Title: p53 signatures versus FOXJ1-negative epithelium in the human fallopian tube

A p53 signature is a short stretch of morphologically normal secretory cells in the fallopian tube with strong p53 staining, often due to a TP53 mutation. It is considered the earliest recognisable precursor of high-grade serous carcinoma. These foci and normal FOXJ1-negative (secretory) epithelium were laser-microdissected from tubes of women with precursor lesions and/or serous carcinoma.

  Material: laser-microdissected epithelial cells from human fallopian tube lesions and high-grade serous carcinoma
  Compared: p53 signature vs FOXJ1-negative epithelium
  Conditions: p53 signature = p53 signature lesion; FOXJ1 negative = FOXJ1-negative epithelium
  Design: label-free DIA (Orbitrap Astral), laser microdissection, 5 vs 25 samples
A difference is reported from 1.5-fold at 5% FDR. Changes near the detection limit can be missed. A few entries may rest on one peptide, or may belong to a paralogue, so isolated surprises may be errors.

Of 7021 proteins compared, 53 were higher and 108 lower in “p53 signature” than in “FOXJ1 negative”.

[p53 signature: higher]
GPT (Alanine aminotransferase 1) [P24298]: 3x; ECHDC3 (Enoyl-CoA hydratase domain-containing protein 3, mitochondrial) [Q96DC8]: 2.9x; STMN1 (Stathmin) [P16949]: 2.6x; NLN (Neurolysin, mitochondrial) [Q9BYT8]: 2.6x; CMTM6 (CKLF-like MARVEL transmembrane domain-containing protein 6) [Q9NX76]: 2.3x; DBN1 (Drebrin) [Q16643]: 2.2x; MARCKSL1 (MARCKS-related protein) [P49006]: 2.2x; TIA1 (Cytotoxic granule associated RNA binding protein TIA1) [P31483]: 2.1x; PDPR (Pyruvate dehydrogenase phosphatase regulatory subunit, mitochondrial) [Q8NCN5]: 2.1x; SARDH (Sarcosine dehydrogenase, mitochondrial) [Q9UL12]: 2.1x; GPNMB (Transmembrane glycoprotein NMB) [Q14956]: 2x; SSBP1 (Single-stranded DNA-binding protein, mitochondrial) [Q04837]: 2x; WLS (Protein wntless homolog) [Q5T9L3]: 2x; PDP1 ([Pyruvate dehydrogenase [acetyl-transferring]]-phosphatase 1, mitochondrial) [Q9P0J1]: 2x; FSCN1 (Fascin) [Q16658]: 1.9x; ACAD8 (Isobutyryl-CoA dehydrogenase, mitochondrial) [Q9UKU7]: 1.9x; ME3 (NADP-dependent malic enzyme, mitochondrial) [Q16798]: 1.9x; TPD52L1 (Tumor protein D53) [Q16890]: 1.9x; C8orf82 (UPF0598 protein C8orf82) [Q6P1X6]: 1.9x; HSPE1 (10 kDa heat shock protein, mitochondrial) [P61604]: 1.9x; OPLAH (5-oxoprolinase) [O14841]: 1.9x; CYCS (Cytochrome c) [P99999]: 1.9x; SLC25A12 (Electrogenic aspartate/glutamate antiporter SLC25A12, mitochondrial) [O75746]: 1.9x; THNSL1 (Threonine synthase-like 1) [Q8IYQ7]: 1.8x; CLDN3 (Claudin-3) [O15551]: 1.8x; ALDH6A1 (Methylmalonate-semialdehyde/malonate-semialdehyde dehydrogenase [acylating], mitochondrial) [Q02252]: 1.7x; ALDH4A1 (Delta-1-pyrroline-5-carboxylate dehydrogenase, mitochondrial) [P30038]: 1.7x; SLC25A24 (Mitochondrial adenyl nucleotide antiporter SLC25A24) [Q6NUK1]: 1.7x; BCS1L (Mitochondrial chaperone BCS1) [Q9Y276]: 1.7x.
LRRK1 (Leucine-rich repeat serine/threonine-protein kinase 1) [Q38SD2]: 1.7x; EPHB4 (Ephrin type-B receptor 4) [P54760]: 1.7x; L2HGDH (L-2-hydroxyglutarate dehydrogenase, mitochondrial) [Q9H9P8]: 1.7x; SMARCC1 (SWI/SNF complex subunit SMARCC1) [Q92922]: 1.7x; APOOL (MICOS complex subunit MIC27) [Q6UXV4]: 1.7x; PLOD3 (Multifunctional procollagen lysine hydroxylase and glycosyltransferase LH3) [O60568]: 1.6x; SLC25A13 (Electrogenic aspartate/glutamate antiporter SLC25A13, mitochondrial) [Q9UJS0]: 1.6x; CXADR (Coxsackievirus and adenovirus receptor) [P78310]: 1.6x; SLC25A22 (Mitochondrial glutamate carrier 1) [Q9H936]: 1.6x; ATL3 (Atlastin-3) [Q6DD88]: 1.6x; DBT (Lipoamide acyltransferase component of branched-chain alpha-keto acid dehydrogenase complex, mitochondrial) [P11182]: 1.6x; PLD3 (5'-3' exonuclease PLD3) [Q8IV08]: 1.6x; PARS2 (Probable proline--tRNA ligase, mitochondrial) [Q7L3T8]: 1.6x; ARMC10 (Armadillo repeat-containing protein 10) [Q8N2F6]: 1.6x; GGTLC1 (Glutathione hydrolase light chain 1) [Q9BX51]: 1.6x; BAK1 (Bcl-2 homologous antagonist/killer) [Q16611]: 1.6x; ECHS1 (Enoyl-CoA hydratase, mitochondrial) [P30084]: 1.6x; RTN4IP1 (NAD(P)H oxidoreductase RTN4IP1, mitochondrial) [Q8WWV3]: 1.5x; HEBP1 (Heme-binding protein 1) [Q9NRV9]: 1.5x; MYADM (Myeloid-associated differentiation marker) [Q96S97]: 1.5x; KYAT3 (Kynurenine--oxoglutarate transaminase 3) [Q6YP21]: 1.5x; ACAT1 (Acetyl-CoA acetyltransferase, mitochondrial) [P24752]: 1.5x; ALDH7A1 (Alpha-aminoadipic semialdehyde dehydrogenase) [P49419]: 1.5x; MDH2 (Malate dehydrogenase, mitochondrial) [P40926]: 1.5x.

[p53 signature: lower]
WIPF3 (WAS/WASL-interacting protein family member 3) [A6NGB9]: 6.6x; CROCC2 (Ciliary rootlet coiled-coil protein 2) [H7BZ55]: 6.2x; TPPP3 (Tubulin polymerization-promoting protein family member 3) [Q9BW30]: 5.8x; RSPH4A (Radial spoke head protein 4 homolog A) [Q5TD94]: 5.2x; PODN (Podocan) [Q7Z5L7]: 4.1x; SLC7A2 (Cationic amino acid transporter 2) [P52569]: 3.7x; NME9 (Thioredoxin domain-containing protein 6) [Q86XW9]: 3.7x; DNAJB13 (DnaJ homolog subfamily B member 13) [P59910]: 3.6x; SPATA18 (Mitochondria-eating protein) [Q8TC71]: 3.6x; MAP1A (Microtubule-associated protein 1A) [P78559]: 3.5x; CAPS (Calcyphosin) [Q13938]: 3.5x; RTN1 (Reticulon-1) [Q16799]: 3.5x; RSPH9 (Radial spoke head protein 9 homolog) [Q9H1X1]: 3.4x; CFAP161 (Cilia- and flagella-associated protein 161) [Q6P656]: 3.4x; AGR2 (Anterior gradient protein 2 homolog) [O95994]: 3.3x; RSPH1 (Radial spoke head 1 homolog) [Q8WYR4]: 3.2x; ANKRD65 (Ankyrin repeat domain-containing protein 65) [E5RJM6]: 3.2x; RABL2A/RABL2B (Rab-like protein 2A) [Q9UBK7]: 3.1x; FDXR (NADPH:adrenodoxin oxidoreductase, mitochondrial) [P22570]: 3.1x; CEP350 (Centrosome-associated protein 350) [Q5VT06]: 3.1x; SLC44A4 (Choline transporter-like protein 4) [Q53GD3]: 3.1x; CROCC (Rootletin) [Q5TZA2]: 3.1x; ALDH3B1 (Aldehyde dehydrogenase family 3 member B1) [P43353]: 3.1x; STING1 (Stimulator of interferon genes protein) [Q86WV6]: 2.8x; WRAP73 (WD repeat-containing protein WRAP73) [Q9P2S5]: 2.8x.
CFAP52 (Cilia- and flagella-associated protein 52) [Q8N1V2]: 2.8x; IFT27 (Intraflagellar transport protein 27 homolog) [Q9BW83]: 2.7x; ECT2L (Epithelial cell-transforming sequence 2 oncogene-like) [Q008S8]: 2.7x; WDR54 (WD repeat-containing protein 54) [Q9H977]: 2.6x; DNAJA4 (DnaJ homolog subfamily A member 4) [Q8WW22]: 2.5x; UBXN10 (UBX domain-containing protein 10) [Q96LJ8]: 2.4x; TRAF3IP1 (TRAF3-interacting protein 1) [Q8TDR0]: 2.4x; IFT172 (Intraflagellar transport protein 172 homolog) [Q9UG01]: 2.4x; SYNE1 (Nesprin-1) [Q8NF91]: 2.3x; ALDH1A1 (Aldehyde dehydrogenase 1A1) [P00352]: 2.3x; SCRN2 (Secernin-2) [Q96FV2]: 2.3x; CEP97 (Centrosomal protein of 97 kDa) [Q8IW35]: 2.2x; DNAAF3 (Dynein axonemal assembly factor 3) [Q8N9W5]: 2.2x; C4B (Complement C4-B) [P0C0L5]: 2.1x; IFT140 (Intraflagellar transport protein 140 homolog) [Q96RY7]: 2.1x; DDB2 (DNA damage-binding protein 2) [Q92466]: 2.1x; ZZEF1 (Zinc finger ZZ-type and EF-hand domain-containing protein 1) [O43149]: 2.1x; COPS7A (COP9 signalosome complex subunit 7a) [Q9UBW8]: 2x; IFT74 (Intraflagellar transport protein 74 homolog) [Q96LB3]: 2x; IFT57 (Intraflagellar transport protein 57 homolog) [Q9NWB7]: 2x; NME7 (Nucleoside diphosphate kinase homolog 7) [Q9Y5B8]: 2x; SLC35A2 (UDP-galactose translocator) [P78381]: 2x; CCP110 (Centriolar coiled-coil protein of 110 kDa) [O43303]: 2x; OSCP1 (Protein OSCP1) [Q8WVF1]: 2x; IFT88 (Intraflagellar transport protein 88 homolog) [Q13099]: 2x.
EML2 (Echinoderm microtubule-associated protein-like 2) [O95834]: 2x; TRIM22 (E3 ubiquitin-protein ligase TRIM22) [Q8IYM9]: 2x; BBS1 (BBSome complex member BBS1) [Q8NFJ9]: 2x; WDR35 (WD repeat-containing protein 35) [Q9P2L0]: 2x; PCYT2 (Ethanolamine-phosphate cytidylyltransferase) [Q99447]: 1.9x; IFT56 (Intraflagellar transport protein 56) [A0AVF1]: 1.9x; ACYP1 (Acylphosphatase-1) [P07311]: 1.9x; IFT122 (Intraflagellar transport protein 122 homolog) [Q9HBG6]: 1.9x; KRT19 (Keratin, type I cytoskeletal 19) [P08727]: 1.9x; VWA5A (von Willebrand factor A domain-containing protein 5A) [O00534]: 1.8x; TCTN2 (Tectonic-2) [Q96GX1]: 1.8x; ALG11 (GDP-Man:Man(3)GlcNAc(2)-PP-Dol alpha-1,2-mannosyltransferase) [Q2TAA5]: 1.8x; GTPBP1 (GTP-binding protein 1) [O00178]: 1.8x; GUCY1B1 (Guanylate cyclase soluble subunit beta-1) [Q02153]: 1.8x; APOBEC3G (DNA dC->dU-editing enzyme APOBEC-3G) [Q9HC16]: 1.8x; VPS36 (Vacuolar protein-sorting-associated protein 36) [Q86VN1]: 1.8x; MAPRE3 (Microtubule-associated protein RP/EB family member 3) [Q9UPY8]: 1.8x; MCAT (Malonyl-CoA-acyl carrier protein transacylase, mitochondrial) [Q8IVS2]: 1.8x; GOSR2 (Golgi SNAP receptor complex member 2) [O14653]: 1.8x; SELENOO (Protein adenylyltransferase SelO, mitochondrial) [Q9BVL4]: 1.8x; DCAKD (Dephospho-CoA kinase domain-containing protein) [Q8WVC6]: 1.8x; HSBP1 (Heat shock factor-binding protein 1) [O75506]: 1.7x; TAF7 (Transcription initiation factor TFIID subunit 7) [Q15545]: 1.7x; EZR (Ezrin) [P15311]: 1.7x; BAIAP2 (BAR/IMD domain-containing adapter protein 2) [Q9UQB8]: 1.7x.
TST (Thiosulfate sulfurtransferase) [Q16762]: 1.7x; SHFL (Shiftless antiviral inhibitor of ribosomal frameshifting protein) [Q9NUL5]: 1.7x; TPP2 (Tripeptidyl-peptidase 2) [P29144]: 1.7x; TRADD (Tumor necrosis factor receptor type 1-associated DEATH domain protein) [Q15628]: 1.7x; SUGT1 (Protein SGT1 homolog) [Q9Y2Z0]: 1.7x; EML1 (Echinoderm microtubule-associated protein-like 1) [O00423]: 1.6x; ARHGAP29 (Rho GTPase-activating protein 29) [Q52LW3]: 1.6x; ZMYM2 (Zinc finger MYM-type protein 2) [Q9UBW7]: 1.6x; MSI2 (RNA-binding protein Musashi homolog 2) [Q96DH6]: 1.6x; TUBB4B (Tubulin beta-4B chain) [P68371]: 1.6x; DHRS7B (Dehydrogenase/reductase SDR family member 7B) [Q6IAN0]: 1.6x; RIN1 (Ras and Rab interactor 1) [Q13671]: 1.6x; TOM1L1 (TOM1-like protein 1) [O75674]: 1.6x; ANAPC2 (Anaphase-promoting complex subunit 2) [Q9UJX6]: 1.6x; ENKD1 (Enkurin domain-containing protein 1) [Q9H0I2]: 1.6x; TOM1 (Target of Myb1 membrane trafficking protein) [O60784]: 1.6x; COASY (Bifunctional coenzyme A synthase) [Q13057]: 1.6x; STAT5A (Signal transducer and activator of transcription 5A) [P42229]: 1.6x; VPS25 (Vacuolar protein-sorting-associated protein 25) [Q9BRG1]: 1.6x; WDR91 (WD repeat-containing protein 91) [A4D1P6]: 1.6x; AARSD1 (Alanyl-tRNA editing protein Aarsd1) [Q9BTE6]: 1.5x; UIMC1 (BRCA1-A complex subunit RAP80) [Q96RL1]: 1.5x; DNAAF5 (Dynein axonemal assembly factor 5) [Q86Y56]: 1.5x; NSF (Vesicle-fusing ATPase) [P46459]: 1.5x; ALKBH5 (RNA demethylase ALKBH5) [Q6P6C2]: 1.5x.
DOHH (Deoxyhypusine hydroxylase) [Q9BU89]: 1.5x; CDK6 (Cyclin-dependent kinase 6) [Q00534]: 1.5x.

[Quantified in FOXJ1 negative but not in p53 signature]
TEKT3 (Tektin-3) [Q9BXF9]: 20/25 replicates; CFAP251 (Cilia- and flagella-associated protein 251) [Q8TBY9]: 20/25 replicates; VWA3B (von Willebrand factor A domain-containing protein 3B) [Q502W6]: 20/25 replicates; DNAH6 (Dynein axonemal heavy chain 6) [Q9C0G6]: 22/25 replicates; TEKT1 (Tektin-1) [Q969V4]: 20/25 replicates; CFAP300 (Cilia- and flagella-associated protein 300) [Q9BRQ4]: 21/25 replicates.

Ciliary structural proteins, including radial spoke heads, tektins and axonemal dynein, are lower or not detected in p53 signatures, consistent with their lack of ciliated cells. Several mitochondrial enzymes are modestly higher.